## AIG2C – Protein AIG2 C in Arabidopsis thaliana [Q9MBH1]

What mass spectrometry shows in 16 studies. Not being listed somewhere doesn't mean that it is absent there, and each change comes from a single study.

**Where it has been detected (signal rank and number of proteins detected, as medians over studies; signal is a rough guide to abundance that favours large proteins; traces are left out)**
root: rank 1600 of 6600 (5 studies, 770 to 3400)
seed: rank 2100 of 7800 (1 study)
seedling: rank 2100 of 5800 (7 studies, 1500 to 3600)
whole plant: rank 3600 of 7700 (2 studies, 2800 to 4400)
cell suspension culture: rank 2900 of 4800 (1 study)

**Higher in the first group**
150 mM NaCl for 2 days vs untreated, in Col-0 — seedlings of Arabidopsis thaliana Col-0 — quantified only in Col-0 salt (n=3)
carbon starvation vs control with carbon — Arabidopsis thaliana Col-0 plants — 1.5-fold (n=4)
nitrogen starvation vs control with nitrogen, in atg7 knockout — Arabidopsis thaliana plants — 1.6-fold (n=4)

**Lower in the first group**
72 h white light vs 0 h (etiolated) — whole seedlings of Arabidopsis thaliana Col-0 grown 3 days in the dark — 3.6-fold (n=3)
96 h white light vs 0 h (etiolated) — whole seedlings of Arabidopsis thaliana Col-0 grown 3 days in the dark — 8.7-fold (n=3)